# Mtpn (Myotrophin) in Rattus norvegicus

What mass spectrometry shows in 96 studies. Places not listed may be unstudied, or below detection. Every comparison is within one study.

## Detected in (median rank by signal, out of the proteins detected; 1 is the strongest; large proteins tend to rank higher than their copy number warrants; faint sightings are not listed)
  cerebral cortex [#140 of 3900 (1 study)]
  spleen [#230 of 2600 (1 study)]
  cortical neurons [#340 of 3300 (2 studies, 300 to 380)]
  spinal dorsal horn [#250 of 1700 (1 study)]
  hippocampus [#420 of 4000 (11 studies, middle half 340 to 820)]
  medial amygdala [#470 of 4500 (1 study)]
  urine [#320 of 1900 (1 study)]
  cerebellum molecular layer [#570 of 5100 (1 study)]
  testis [#480 of 3000 (4 studies, 280 to 730)]
  neocortex [#510 of 3300 (1 study)]
  C6 cells [#250 of 770 (1 study)]
  cardiomyocytes [#570 of 4000 (3 studies, 350 to 1500)]
  astrocytes [#440 of 2200 (2 studies, 300 to 580)]
  brain [#540 of 3000 (8 studies, middle half 300 to 690)]
  cerebellar white matter [#680 of 4900 (1 study)]
  cardiac fibroblasts [#580 of 2800 (1 study)]
  bone marrow mesenchymal stromal cells [#940 of 7300 (1 study)]
  INS-1 832/13 cells [#650 of 3200 (1 study)]
  lung [#830 of 5100 (3 studies, 370 to 850)]
  primary hepatocytes [#560 of 2200 (1 study)]
  PC12 cells [#720 of 3600 (3 studies, 190 to 1300)]
  ependymal cells [#410 of 1100 (1 study)]
  trigeminal ganglion [#870 of 4800 (1 study)]
  ovary [#650 of 2400 (1 study)]
  colon [#590 of 1800 (1 study)]
  lateral septum [#880 of 3800 (1 study)]
  bronchoalveolar lavage fluid [#310 of 470 (1 study)]
  visual cortex [#630 of 1900 (1 study)]
  thymus [#900 of 3800 (1 study)]
  RCS cells [#850 of 3400 (1 study)]
  spinal cord [#1100 of 5500 (4 studies, 750 to 1900)]
  liver [#900 of 3400 (11 studies, middle half 850 to 1300)]
  NR8383 macrophages [#600 of 1300 (1 study)]
  kidney [#1100 of 4000 (6 studies, 630 to 2300)]
  NR8383 cells [#1200 of 3700 (2 studies, 510 to 1800)]
  skeletal muscle [#990 of 2600 (2 studies, 690 to 1300)]
  heart ventricle [#970 of 2100 (1 study)]
  cochlea [#960 of 2000 (1 study)]
  left atrium [#1600 of 5600 (1 study)]
  INS-1E cells [#1800 of 6300 (2 studies, 1200 to 2300)]
  right atrium [#1700 of 5700 (1 study)]
  frontal cortex [#1800 of 5800 (2 studies, 1400 to 2100)]
  left ventricle [#1800 of 5400 (1 study)]
  nucleus accumbens [#1900 of 5900 (2 studies, 960 to 2800)]
  glomerulus [#1900 of 6200 (1 study)]
  right ventricle [#1800 of 5300 (1 study)]
  neurointermediate lobe of pituitary [#2200 of 7400 (2 studies, 2100 to 2300)]
  kidney tubules [#2100 of 5900 (1 study)]
  atrial cardiomyocytes [#2100 of 4400 (1 study)]
  heart [#2100 of 4100 (10 studies, middle half 980 to 2500)]
  heart left ventricle [#2000 of 3300 (3 studies, 980 to 2200)]
  INS-1 cells [#2600 of 5000 (1 study)]
  oligodendrocyte precursor cells [#2200 of 3400 (1 study)]
  submandibular gland [#3000 of 4700 (1 study)]
  cultured neuronal cells [#3800 of 6300 (1 study)]

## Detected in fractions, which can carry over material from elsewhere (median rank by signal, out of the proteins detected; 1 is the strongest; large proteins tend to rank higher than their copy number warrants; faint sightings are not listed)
  NR8383 macrophages, culture medium [#71 of 540 (1 study)]
  NR8383 cells, culture medium [#120 of 450 (1 study)]
  juxtamedullary renal cortex, depleted of abundant proteins [#260 of 1500 (1 study)]
  outer renal cortex, depleted of abundant proteins [#280 of 1500 (1 study)]
  PC12 cells, culture medium [#270 of 1200 (1 study)]
  prefrontal cortex, cytosol [#320 of 1200 (2 studies)]
  INS-1E cells, cytoplasm [#800 of 6800 (1 study)]
  striatum, membranes [#550 of 2400 (1 study)]
  liver, microsomes [#1500 of 5400 (1 study)]

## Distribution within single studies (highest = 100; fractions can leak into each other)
  brain 100, spleen 71, testis 60, lung 45, down to heart 18
  testis 100, lung 80, kidney 55, skeletal muscle 44
  fractions of INS-1E cells: cytoplasm 100, whole 20, membranes 2, nucleus 1

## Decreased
  7-day myotubes vs undifferentiated myoblasts [membrane-enriched fraction of rat L6 myoblast cell line differentiated into myotubes]: 1.8× (n=3)

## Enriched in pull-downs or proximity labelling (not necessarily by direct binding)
  AKAP2 immunoprecipitation vs control IgG [anti-AKAP2 immunoprecipitations from primary rat cardiac fibroblasts]: quantified only in AKAP2 IP (n=3)

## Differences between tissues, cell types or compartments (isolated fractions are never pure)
  brain vs liver [Rattus norvegicus]: 1.9× higher (n=3)
  cytoplasm vs total lysate [Rattus norvegicus INS-1E cells]: 3.9× higher (n=3)
  membrane fraction vs total lysate [Rattus norvegicus INS-1E cells]: 14× lower (n=3)
  nucleus vs total lysate [Rattus norvegicus INS-1E cells]: 16× lower (n=3)
  liver vs brain [Rattus norvegicus]: 2.6× lower (n=8, technical repeats)
  skeletal muscle vs liver, both fresh frozen [Rattus norvegicus]: 1.8× lower (n=4)
  testis vs liver, both fresh frozen [Rattus norvegicus]: 1.9× higher (n=4)
  testis vs kidney [Rattus norvegicus]: 1.9× higher (n=4)